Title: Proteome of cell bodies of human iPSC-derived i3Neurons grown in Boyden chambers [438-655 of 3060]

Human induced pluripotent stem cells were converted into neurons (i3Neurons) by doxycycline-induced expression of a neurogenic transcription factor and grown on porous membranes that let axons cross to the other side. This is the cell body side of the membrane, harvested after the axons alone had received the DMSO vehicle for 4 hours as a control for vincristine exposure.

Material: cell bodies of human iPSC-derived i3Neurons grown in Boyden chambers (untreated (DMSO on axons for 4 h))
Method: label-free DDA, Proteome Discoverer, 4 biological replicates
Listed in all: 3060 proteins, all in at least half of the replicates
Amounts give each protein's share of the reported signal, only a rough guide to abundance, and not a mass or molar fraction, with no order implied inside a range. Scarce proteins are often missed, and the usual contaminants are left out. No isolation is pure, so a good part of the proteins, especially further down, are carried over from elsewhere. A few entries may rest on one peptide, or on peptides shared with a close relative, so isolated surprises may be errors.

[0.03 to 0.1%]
symbol,protein name
ACTR1A,Alpha-centractin
ACTR2,Actin-related protein 2
ADH5,Alcohol dehydrogenase class-3
AKAP12,A-kinase anchor protein 12
ALDH7A1,Alpha-aminoadipic semialdehyde dehydrogenase
AP2A1,AP-2 complex subunit alpha-1
ARF3,ADP-ribosylation factor 3
ARHGDIA,Rho GDP-dissociation inhibitor 1
ARPC4,Actin-related protein 2/3 complex subunit 4
ATIC,Bifunctional purine biosynthesis protein ATIC
ATP5F1D,"ATP synthase F(1) complex subunit delta, mitochondrial"
ATP5MG,"ATP synthase F(0) complex subunit g, mitochondrial"
BCAP31,B-cell receptor-associated protein 31
BSG,Basigin
CALB2,Calretinin
CAPN1,Calpain-1 catalytic subunit
CDS2,Phosphatidate cytidylyltransferase 2
CKAP5,Cytoskeleton-associated protein 5
CLIC1,Chloride intracellular channel protein 1
CMAS,N-acylneuraminate cytidylyltransferase
COPS2,COP9 signalosome complex subunit 2
CORO1A,Coronin-1A
COTL1,Coactosin-like protein
CTSD,Cathepsin D
CXADR,Coxsackievirus and adenovirus receptor
DDX6,Probable ATP-dependent RNA helicase DDX6
DHCR24,Delta(24)-sterol reductase
DSTN,Destrin
EEF1B2,Elongation factor 1-beta
EIF5A,Eukaryotic translation initiation factor 5A-1
ELAVL1,ELAV-like protein 1
ETFA,"Electron transfer flavoprotein subunit alpha, mitochondrial"
ETFB,Electron transfer flavoprotein subunit beta
FDPS,Farnesyl pyrophosphate synthase
FLNA,Filamin-A
G6PD,Glucose-6-phosphate 1-dehydrogenase
GGH,Gamma-glutamyl hydrolase
GPD2,"Glycerol-3-phosphate dehydrogenase, mitochondrial"
GSPT1,Eukaryotic peptide chain release factor GTP-binding subunit ERF3A
H1-0,Histone H1.0
HNRNPAB,Heterogeneous nuclear ribonucleoprotein A/B
HNRNPUL2,Heterogeneous nuclear ribonucleoprotein U-like protein 2
HSPH1,Heat shock protein 105 kDa
JUP,Junction plakoglobin
KIF1A,Kinesin-like protein KIF1A
KIF21A,Kinesin-like protein KIF21A
LONP1,"Lon protease homolog, mitochondrial"
LSAMP,Limbic system-associated membrane protein
LSS,Lanosterol synthase
MARS1,"Methionine--tRNA ligase, cytoplasmic"
MYO1B,Unconventional myosin-Ib
NACA,Nascent polypeptide-associated complex subunit alpha
NBEA,Neurobeachin
NDRG4,Protein NDRG4
NDUFA9,"NADH dehydrogenase [ubiquinone] 1 alpha subcomplex subunit 9, mitochondrial"
NDUFS3,"NADH dehydrogenase [ubiquinone] iron-sulfur protein 3, mitochondrial"
NDUFV1,"NADH dehydrogenase [ubiquinone] flavoprotein 1, mitochondrial"
NEO1,Neogenin
NOMO2,BOS complex subunit NOMO2
OTUB1,Ubiquitin thioesterase OTUB1
OXCT1,"Succinyl-CoA:3-ketoacid coenzyme A transferase 1, mitochondrial"
PAFAH1B2,Platelet-activating factor acetylhydrolase IB subunit alpha2
PDHB,"Pyruvate dehydrogenase E1 component subunit beta, mitochondrial"
PHGDH,D-3-phosphoglycerate dehydrogenase
PLBD2,Putative phospholipase B-like 2
PLEC,Plectin
PRDX3,"Thioredoxin-dependent peroxide reductase, mitochondrial"
PRKACA,cAMP-dependent protein kinase catalytic subunit alpha
PRKAR2B,cAMP-dependent protein kinase type II-beta regulatory subunit
PRPF19,Pre-mRNA-processing factor 19
PSMA4,Proteasome subunit alpha type-4
PSMB6,Proteasome subunit beta type-6
PSMC3,26S proteasome regulatory subunit 6A
PSMC5,26S proteasome regulatory subunit 8
PSMC6,26S proteasome regulatory subunit 10B
RDX,Radixin
RPL18A,Large ribosomal subunit protein eL20
RPL26,Large ribosomal subunit protein uL24
RPS10,Small ribosomal subunit protein eS10
RPS6,Small ribosomal subunit protein eS6
RTN3,Reticulon-3
SCRN1,Secernin-1
SEPTIN11,Septin-11
SEPTIN5,Septin-5
SEPTIN7,Septin-7
SERPINI1,Neuroserpin
SLC25A6,ADP/ATP translocase 3
SRSF3,Serine/arginine-rich splicing factor 3
SRSF7,Serine/arginine-rich splicing factor 7
STRAP,Serine-threonine kinase receptor-associated protein
SUCLA2,"Succinate--CoA ligase [ADP-forming] subunit beta, mitochondrial"
SYT1,Synaptotagmin-1
SYT9,Synaptotagmin-9
TOMM40,Mitochondrial import receptor subunit TOM40 homolog
TP53BP1,TP53-binding protein 1
TPT1,Translationally-controlled tumor protein
TRIM2,Tripartite motif-containing protein 2
TUBB4A,Tubulin beta-4A chain
U2AF2,Splicing factor U2AF 65 kDa subunit
UBE2N,Ubiquitin-conjugating enzyme E2 N
UQCRFS1,"Cytochrome b-c1 complex subunit Rieske, mitochondrial"
USP14,Ubiquitin carboxyl-terminal hydrolase 14
VARS1,Valine--tRNA ligase
VGF,Neurosecretory protein VGF

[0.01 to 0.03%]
gene,description
ACAT1,"Acetyl-CoA acetyltransferase, mitochondrial"
ACSL4,Long-chain-fatty-acid--CoA ligase 4
AFG3L2,Mitochondrial inner membrane m-AAA protease component AFG3L2
AKR1A1,Aldo-keto reductase family 1 member A1
ALDOC,Fructose-bisphosphate aldolase C
AP1B1,AP-1 complex subunit beta-1
AP1M1,AP-1 complex subunit mu-1
APC,Adenomatous polyposis coli protein
API5,Apoptosis inhibitor 5
ARL6IP5,PRA1 family protein 3
ARPC3,Actin-related protein 2/3 complex subunit 3
ATL1,Atlastin-1
ATP6AP1,V-type proton ATPase subunit S1
C1QBP,"Complement component 1 Q subcomponent-binding protein, mitochondrial"
CACNA2D1,Voltage-dependent calcium channel subunit alpha-2/delta-1
CAPRIN1,Caprin-1
CAPZA1,F-actin-capping protein subunit alpha-1
CARS1,"Cysteine--tRNA ligase, cytoplasmic"
CASK,Peripheral plasma membrane protein CASK
CEP170,Centrosomal protein of 170 kDa
COPB1,Coatomer subunit beta
COX5A,"Cytochrome c oxidase subunit 5A, mitochondrial"
CSNK2A1,Casein kinase II subunit alpha
CTNNB1,Catenin beta-1
CYCS,Cytochrome c
CYP51A1,Lanosterol 14-alpha demethylase
DDOST,Dolichyl-diphosphooligosaccharide--protein glycosyltransferase 48 kDa subunit
DES,Desmin
DHCR7,7-dehydrocholesterol reductase
EIF3CL,Eukaryotic translation initiation factor 3 subunit C-like protein
EIF3E,Eukaryotic translation initiation factor 3 subunit E
EIF3L,Eukaryotic translation initiation factor 3 subunit L
EIF4G2,Eukaryotic translation initiation factor 4 gamma 2
EPB41L1,Band 4.1-like protein 1
EXOC7,Exocyst complex component 7
FLNC,Filamin-C
GNAS,Guanine nucleotide-binding protein G(s) subunit alpha isoforms XLas
HARS1,"Histidine--tRNA ligase, cytoplasmic"
HINT1,Adenosine 5'-monophosphoramidase HINT1
HMGA1,High mobility group protein HMG-I/HMG-Y
HNRNPH1,Heterogeneous nuclear ribonucleoprotein H
IGF2BP3,Insulin-like growth factor 2 mRNA-binding protein 3
IPO9,Importin-9
KIF2A,Kinesin-like protein KIF2A
KTN1,Kinectin
LRRC47,Leucine-rich repeat-containing protein 47
MAP1A,Microtubule-associated protein 1A
ME2,"NAD-dependent malic enzyme, mitochondrial"
MIF,Macrophage migration inhibitory factor
MTCL3,Microtubule cross-linking factor 3
MYO18A,Unconventional myosin-XVIIIa
MYO6,Unconventional myosin-VI
NAGK,N-acetyl-D-glucosamine kinase
NARS1,"Asparagine--tRNA ligase, cytoplasmic"
NFASC,Neurofascin
NOP56,Nucleolar protein 56
NRCAM,Neuronal cell adhesion molecule
NUMA1,Nuclear mitotic apparatus protein 1
PALM,Paralemmin-1
PAPSS1,Bifunctional 3'-phosphoadenosine 5'-phosphosulfate synthase 1
PCBP2,Poly(rC)-binding protein 2
PDE2A,"cGMP-dependent 3',5'-cyclic phosphodiesterase"
PRDX6,Peroxiredoxin-6
PRKAR2A,cAMP-dependent protein kinase type II-alpha regulatory subunit
PRPS1,Ribose-phosphate pyrophosphokinase 1
PSIP1,PC4 and SFRS1-interacting protein
PSMA2,Proteasome subunit alpha type-2
PSMA5,Proteasome subunit alpha type-5
PSMB4,Proteasome subunit beta type-4
PSMC1,26S proteasome regulatory subunit 4
PSMD14,26S proteasome non-ATPase regulatory subunit 14
PSMD7,26S proteasome non-ATPase regulatory subunit 7
PSPC1,Paraspeckle component 1
PTBP2,Polypyrimidine tract-binding protein 2
RAB10,Ras-related protein Rab-10
RAB1A,Ras-related protein Rab-1A
RAB2A,Ras-related protein Rab-2A
RPL10,Large ribosomal subunit protein uL16
RPL10A,Large ribosomal subunit protein uL1
RPL17,Large ribosomal subunit protein uL22
RPL22,Large ribosomal subunit protein eL22
RPL23,Large ribosomal subunit protein uL14
RPL24,Large ribosomal subunit protein eL24
SCCPDH,Saccharopine dehydrogenase-like oxidoreductase
SEPTIN2,Septin-2
SEPTIN9,Septin-9
SF3A1,Splicing factor 3A subunit 1
SF3B2,Splicing factor 3B subunit 2
SLC3A2,Amino acid transporter heavy chain SLC3A2
SMARCC2,SWI/SNF complex subunit SMARCC2
SNAP91,Clathrin coat assembly protein AP180
SNCA,Alpha-synuclein
SNRNP70,U1 small nuclear ribonucleoprotein 70 kDa
SNRPB,Small nuclear ribonucleoprotein-associated proteins B and B'
SNRPD2,Small nuclear ribonucleoprotein Sm D2
SOD1,Superoxide dismutase [Cu-Zn]
SRSF2,Serine/arginine-rich splicing factor 2
SSBP1,"Single-stranded DNA-binding protein, mitochondrial"
STOML2,"Stomatin-like protein 2, mitochondrial"
STX12,Syntaxin-12
TARDBP,TAR DNA-binding protein 43
TMSB10,Thymosin beta-10
TNPO1,Transportin-1
TP53I11,Tumor protein p53-inducible protein 11
TPM3,Tropomyosin alpha-3 chain
TUBA1C,Tubulin alpha-1C chain
TXNL1,Thioredoxin-like protein 1
UBR4,E3 ubiquitin-protein ligase UBR4
UGP2,UTP--glucose-1-phosphate uridylyltransferase
USP7,Ubiquitin carboxyl-terminal hydrolase 7
USP9X,Ubiquitin carboxyl-terminal hydrolase 9X
WARS1,"Tryptophan--tRNA ligase, cytoplasmic"
YARS1,"Tyrosine--tRNA ligase, cytoplasmic"
ZNF512,Zinc finger protein 512